Homo sapiens AGO1, Protein argonaute-1 (entries 1 to 214 of 429)

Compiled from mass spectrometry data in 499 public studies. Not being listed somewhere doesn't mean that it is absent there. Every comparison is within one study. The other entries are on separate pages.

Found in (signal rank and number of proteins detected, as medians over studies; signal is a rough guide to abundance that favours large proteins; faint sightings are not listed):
soleus muscle | no. 220 of 5800 (1 study)
brain organoids (Homo sapiens with Oropouche virus) | no. 550 of 5200 (1 study)
skin tumor | no. 630 of 6500 (1 study)
iPSC-derived midbrain progenitor cells | no. 710 of 6700 (1 study)
retinal pigment epithelium | no. 800 of 7100 (1 study)
hESC-derived organoids | no. 900 of 7200 (1 study)
anterior lens capsule | no. 880 of 5500 (1 study)
ChiPS4 cells | no. 850 of 3900 (1 study)
iPSC-derived retinal pigment epithelium | no. 1300 of 7600 (1 study)
D283 Med cells | no. 1400 of 9600 (1 study)
adipose tissue mast cells | no. 920 of 3000 (1 study)
pancreatic islets | no. 1400 of 6900 (1 study)
iPSC-derived neuronal cells | no. 1500 of 7600 (1 study)
mammary xenograft tumor (Homo sapiens with Mus musculus) | no. 1500 of 8100 (1 study)
skin mast cells | no. 980 of 2900 (1 study)
cultured adipocytes | no. 1400 of 6000 (1 study)
dentate gyrus | no. 1300 of 4900 (1 study)
iPSC-derived neural cells | no. 1700 of 8300 (1 study)
naive T cells | no. 1400 of 5400 (1 study)
thoracic aorta | no. 1600 of 6800 (1 study)
pluripotent stem cell-derived neurons | no. 1300 of 4100 (1 study)
ventricular zone | no. 1000 of 2600 (1 study)
medulloblastoma tumor | no. 1800 of 8300 (1 study)
cortical plate | no. 1000 of 2600 (1 study)
ovary | no. 1200 of 3600 (2 studies, 980 to 1500)
skeletal muscle | no. 1500 of 4900 (2 studies, 1400 to 1500)
memory T cells | no. 1600 of 5500 (1 study)
nasal mucosa | no. 1400 of 4000 (1 study)
kidney tubulointerstitium | no. 1800 of 6800 (1 study)
adrenal gland | no. 1800 of 6900 (2 studies, 1100 to 2500)
CD34+ hematopoietic stem/progenitor cells | no. 1800 of 7000 (1 study)
articular chondrocytes | no. 1900 of 7200 (1 study)
kidney cortex | no. 1800 of 6200 (1 study)
exocrine pancreas | no. 1700 of 5800 (2 studies, 1500 to 2000)
trophectoderm-like cells | no. 2100 of 8600 (1 study)
iPSC-derived astrocytes (Homo sapiens with JC polyomavirus) | no. 2000 of 7600 (1 study)
bronchoalveolar lavage fluid | no. 1600 of 4600 (1 study)
medulloblastoma | no. 2100 of 7700 (2 studies, 1800 to 2300)
NB4 cells | no. 1500 of 3800 (1 study)
kidney tubules | no. 1700 of 5000 (1 study)
conventional CD4+ T cells | no. 1300 of 3000 (1 study)
intestine | no. 1200 of 2600 (1 study)
dermis | no. 1200 of 2500 (2 studies, 930 to 1500)
cortical organoids | no. 1700 of 4900 (4 studies, 750 to 2400)
frontal lobe | no. 1400 of 3000 (1 study)
pancreas | no. 2000 of 6300 (2 studies, 1700 to 2300)
blood neutrophils | no. 1600 of 4000 (6 studies, 380 to 2300)
neural stem cells | no. 2300 of 8400 (2 studies, 1600 to 3000)
regulatory T cells | no. 1400 of 3100 (1 study)
prefrontal cortex | no. 2400 of 8500 (1 study)
CD3+ T cells | no. 1400 of 3100 (1 study)
cerebellum | no. 1600 of 3700 (3 studies, 1400 to 1700)
frontal cortex | no. 1900 of 5300 (2 studies, 1700 to 2000)
platelets | no. 1500 of 3500 (2 studies, 1300 to 1800)
choroid plexus organoids | no. 2100 of 6300 (1 study)
NCI-H929 cells | no. 2400 of 8500 (1 study)
endometrium | no. 1600 of 4000 (1 study)
peripheral blood leukocytes | no. 1700 of 4100 (1 study)
iPSC-derived neurons | no. 2200 of 6900 (5 studies, 1600 to 3600)
appendix | no. 1200 of 2000 (1 study)
AML blasts | no. 2000 of 5800 (2 studies, 1800 to 2300)
SK-OV-3 cells | no. 1500 of 2900 (1 study)
iPSC-derived dopaminergic neurons | no. 2600 of 8800 (1 study)
epidermis | no. 1400 of 2400 (2 studies, 1300 to 1400)
peripheral blood leukemia cells | no. 2100 of 5600 (3 studies, 1800 to 2500)
pancreatic neuroendocrine neoplasm | no. 2300 of 7000 (1 study)
femoral artery | no. 1700 of 3600 (1 study)
breast tumor | no. 1900 of 4700 (4 studies, 1300 to 3500)
craniopharyngioma | no. 1700 of 3600 (1 study)
tumor | no. 2200 of 6200 (1 study)
cerebral organoids | no. 2200 of 6500 (6 studies, 1200 to 3400)
temporal artery | no. 1800 of 4200 (1 study)
PSN1 cells | no. 2600 of 8900 (1 study)
colon | no. 2000 of 4800 (3 studies, 1300 to 4100)
induced regulatory T cells | no. 1700 of 3500 (1 study)
iPSC-derived astrocytes | no. 2300 of 6800 (3 studies, 2000 to 3000)
CD4+CCR6+ T cells | no. 2000 of 5000 (1 study)
induced neurons | no. 2400 of 6700 (4 studies, 1100 to 3300)
TIG-3 cells | no. 2400 of 6700 (1 study)
thyroid | no. 1300 of 1900 (1 study)
KM12L4a cells | no. 2200 of 5600 (1 study)
HT-29 cells | no. 2800 of 9100 (3 studies, 2100 to 3700)
exocrine pancreas parenchyma | no. 2300 of 5900 (1 study)
iPSC-derived microglia | no. 2400 of 6700 (2 studies, 2400 to 2500)
iPS cells | no. 2500 of 7100 (2 studies, 2400 to 2600)
pluripotent stem cells | no. 2300 of 5600 (1 study)
kidney | no. 2400 of 6400 (1 study)
AML cells | no. 2400 of 6000 (3 studies, 2300 to 2900)
primary hepatocytes | no. 2300 of 5400 (2 studies, 1200 to 3300)
BT-474 cells | no. 2800 of 8000 (2 studies, 2600 to 3000)
iPSC-derived cardiomyocytes | no. 2900 of 8800 (2 studies, 2100 to 3700)
induced pluripotent stem cells | no. 2800 of 7800 (13 studies, middle half 2100 to 3200)
KM12 cells | no. 2600 of 6700 (1 study)
JJN-3 cells | no. 2900 of 8400 (1 study)
right atrium | no. 2300 of 5200 (2 studies, 1300 to 3300)
SW620 cells | no. 2600 of 6700 (4 studies, 830 to 4400)
VCaP cells | no. 2700 of 7100 (1 study)
melanoma | no. 2500 of 6100 (2 studies, 2100 to 2800)
NALM-6 cells | no. 2900 of 8100 (1 study)
bone marrow mesenchymal stromal cells | no. 2500 of 5800 (1 study)
organotypic epidermis | no. 2700 of 6700 (1 study)
CD34+ bone marrow cells | no. 2100 of 4100 (1 study)
COR-L24 cells | no. 3000 of 8500 (1 study)
activated CD4+ T cells | no. 1900 of 3400 (1 study)
synovial fibroblasts | no. 2600 of 6000 (1 study)
SK-N-BE(2) cells | no. 2900 of 7600 (1 study)
bone marrow plasma cells | no. 2300 of 4900 (2 studies, 1800 to 2800)
breast | no. 2700 of 6600 (2 studies, 2500 to 2900)
esophagus | no. 2600 of 5900 (2 studies, 1800 to 3400)
iPSC-derived macrophages | no. 2800 of 7200 (2 studies, 2500 to 3200)
cartilage chondrocytes | no. 1900 of 3100 (1 study)
small airway | no. 1700 of 2600 (1 study)
lymphoma cell lines | no. 3200 of 9100 (1 study)
neutrophils | no. 1900 of 3200 (3 studies, 920 to 2300)
ARPE-19 cells | no. 3100 of 8300 (1 study)
SW1463 cells | no. 3200 of 8600 (1 study)
LS180 cells | no. 3600 of 11000 (1 study)
chronic lymphocytic leukemia cells | no. 2100 of 3800 (3 studies, 1600 to 2200)
T cells | no. 2400 of 4700 (2 studies, 2200 to 2500)
gingival crevicular fluid (Homo sapiens with microbial community) | no. 1700 of 2500 (1 study)
circulating osteoprogenitor cells | no. 1900 of 2900 (1 study)
peripheral blood mononuclear cells | no. 2700 of 6100 (4 studies, 2500 to 3500)
lung adenocarcinoma cells | no. 2900 of 7100 (2 studies, 2000 to 3900)
macrophages | no. 2100 of 3600 (2 studies, 1800 to 2400)
colorectal adenoma | no. 2800 of 6300 (2 studies, 2600 to 3000)
HPAC cells | no. 2800 of 6100 (1 study)
neural progenitor cells | no. 3000 of 7300 (3 studies, 2000 to 3700)
olfactory bulb | no. 2000 of 3300 (1 study)
hippocampus | no. 2300 of 4100 (1 study)
honeycomb cyst airway | no. 2100 of 3500 (1 study)
VL-17A cells | no. 2800 of 6100 (1 study)
NCI-H660 cells | no. 3500 of 9500 (1 study)
thymus | no. 2000 of 3100 (1 study)
embryonic stem cells | no. 3300 of 8100 (4 studies, 2300 to 4400)
LGG275 astrocytoma cells | no. 2700 of 5300 (1 study)
U2OS cells | no. 3400 of 8700 (3 studies, 3200 to 4500)
pancreatic tumor | no. 3300 of 8200 (2 studies, 2500 to 4200)
heart left ventricle | no. 3000 of 6800 (2 studies, 2900 to 3200)
H441 cells | no. 3200 of 7700 (2 studies, 3100 to 3400)
DLD-1 cells | no. 3500 of 8900 (3 studies, 3100 to 4100)
HEL cells | no. 2700 of 5500 (1 study)
spleen | no. 2100 of 3200 (1 study)
liver metastasis | no. 3100 of 7000 (1 study)
kidney organoids | no. 2400 of 4200 (1 study)
T-ALL cells | no. 3200 of 7500 (1 study)
HUVEC | no. 3500 of 8900 (2 studies, 3200 to 3900)
skin fibroblasts | no. 2800 of 5700 (3 studies, 2400 to 3600)
occipital artery | no. 2400 of 4200 (1 study)
lung | no. 2900 of 6100 (4 studies, 1600 to 4300)
white matter | no. 3200 of 6900 (1 study)
telencephalic organoids | no. 2900 of 5900 (1 study)
brain | no. 2700 of 5100 (3 studies, 1500 to 3000)
RKO cells | no. 3100 of 6500 (4 studies, 1600 to 4600)
RC-K8 cells | no. 3400 of 7800 (1 study)
Ewing sarcoma cells | no. 3300 of 7300 (1 study)
Jurkat cells | no. 3400 of 7600 (6 studies, 1900 to 3700)
pancreatic stroma | no. 2800 of 5300 (1 study)
stem cell-derived cerebral organoids | no. 2900 of 5600 (1 study)
mesenchymal stem cells | no. 3300 of 7500 (1 study)
thyroid gland | no. 2500 of 4100 (2 studies, 2300 to 2700)
BT-20 cells | no. 3500 of 8100 (1 study)
ovarian tumor | no. 3300 of 7300 (3 studies, 2700 to 3400)
MEG-01 cells | no. 3300 of 7300 (2 studies, 2600 to 4100)
SKOV3-IP1 cells | no. 3100 of 6300 (1 study)
pancreatic cancer cells | no. 3300 of 7000 (2 studies, 3000 to 3500)
liver | no. 2900 of 5400 (8 studies, middle half 2800 to 3200)
urinary bladder | no. 2700 of 4600 (1 study)
A-498 cells | no. 3400 of 7400 (1 study)
aortic valve | no. 2400 of 3800 (1 study)
colon mucosa | no. 2700 of 4600 (2 studies, 2400 to 3000)
TEX cells | no. 3300 of 6800 (1 study)
granulosa cells | no. 3000 of 5700 (1 study)
transplanted colon organoids | no. 2700 of 4700 (1 study)
HFFF-TERT fibroblasts (Homo sapiens with human cytomegalovirus) | no. 3000 of 5800 (1 study)
peripheral blood AML blasts | no. 3000 of 5500 (1 study)
skin | no. 2400 of 3700 (7 studies, 410 to 3000)
CD4+ T cells | no. 3500 of 7700 (2 studies, 2900 to 4100)
ovarian carcinoma | no. 2700 of 4400 (1 study)
high-grade glioma | no. 2700 of 4600 (1 study)
THP-1 macrophages | no. 3000 of 5500 (4 studies, 2500 to 4100)
Merkel cell carcinoma xenograft tumor (Homo sapiens with Mus musculus) | no. 4200 of 11000 (1 study)
occipital cortex | no. 2500 of 3800 (1 study)
1321N1 cells | no. 4200 of 11000 (1 study)
cancer-associated fibroblasts | no. 3300 of 6700 (2 studies, 2900 to 3800)
HEK293T cells | no. 3500 of 7500 (14 studies, middle half 3300 to 4500)
metastatic pancreatic ductal adenocarcinoma tumor | no. 3400 of 7000 (1 study)
endothelial colony forming cells | no. 3700 of 8300 (1 study)
skin organoid epidermis | no. 3400 of 7100 (1 study)
NT2-D1 cells | no. 2800 of 4800 (1 study)
midbrain organoids | no. 3300 of 6300 (1 study)
MCF10A cells | no. 3700 of 8300 (2 studies, 3400 to 4100)
pericytes | no. 3300 of 6500 (1 study)
MKL-1 cells (Homo sapiens with Merkel cell polyomavirus) | no. 2600 of 3900 (1 study)
skin-derived mast cells | no. 2600 of 4100 (1 study)
K562 cells | no. 3500 of 7100 (11 studies, middle half 3100 to 4600)
mobilized peripheral blood CD34+ cells | no. 3800 of 8300 (1 study)
SW480 cells | no. 3700 of 7900 (5 studies, 1000 to 4500)
left ventricle | no. 3300 of 6200 (3 studies, 2600 to 3900)
leukemic stem/progenitor cells | no. 3700 of 7800 (1 study)
liver endothelial cells | no. 3800 of 8400 (1 study)
prostate cancer organoids | no. 3500 of 7100 (1 study)
microglia | no. 3600 of 7200 (1 study)
parietal cortex | no. 2500 of 3700 (1 study)
MD55A3 cells | no. 3700 of 7700 (1 study)
valve interstitial cells | no. 3700 of 7600 (1 study)
cardiac endothelial cells | no. 3900 of 8400 (1 study)
temporal lobe | no. 2600 of 3800 (1 study)
HaCaT cells | no. 3800 of 8100 (2 studies, 3400 to 4200)
HEK293 cells | no. 3700 of 7700 (17 studies, middle half 3200 to 4300)
colon goblet cells | no. 3500 of 6800 (1 study)
heart | no. 2800 of 4300 (2 studies, 2700 to 2900)
induced hepatocytes | no. 3300 of 5900 (1 study)
rectal cancer | no. 2700 of 4000 (1 study)
kidney endothelial cells | no. 3900 of 8500 (1 study)